BMP 20:4_22:6

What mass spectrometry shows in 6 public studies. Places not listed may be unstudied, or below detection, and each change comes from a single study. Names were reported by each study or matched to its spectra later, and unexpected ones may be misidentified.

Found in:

* cerebrum (Mus musculus) | 2 studies
* HT-1080 cells (Homo sapiens) | 1 study
* adrenal gland (Mus musculus) | 1 study
* brain (Mus musculus) | 1 study
* liver (Mus musculus) | 1 study
* small intestine (Mus musculus) | 1 study
* testis (Mus musculus) | 1 study
* ear skin (Mus musculus) | 1 study
* lung (Mus musculus) | 1 study
* lung (Mus musculus with Mycobacterium tuberculosis) | 1 study

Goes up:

* ear skin of mice at 10 weeks of age | Spade vs wild type at 10 weeks | 4.2-fold (n=3)
* lung of adult female BALB/c mice | 4 weeks after Mycobacterium tuberculosis infection vs uninfected | 1.6-fold (n=6)
* lung of adult female BALB/c mice | 12 weeks after Mycobacterium tuberculosis infection vs uninfected | 4.3-fold (n=5)

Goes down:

* brain of 8-10 week old male C57BL/6J mice | Fads2 knockout vs wild type | 3.7-fold (n=3)
* liver of 8-10 week old male C57BL/6J mice | Fads2 knockout vs wild type | 2.6-fold (n=3)
* small intestine of 8-10 week old male C57BL/6J mice | Fads2 knockout vs wild type | 4.6-fold (n=3)
* testis of 8-10 week old male C57BL/6J mice | Fads2 knockout vs wild type | 2.9-fold (n=3)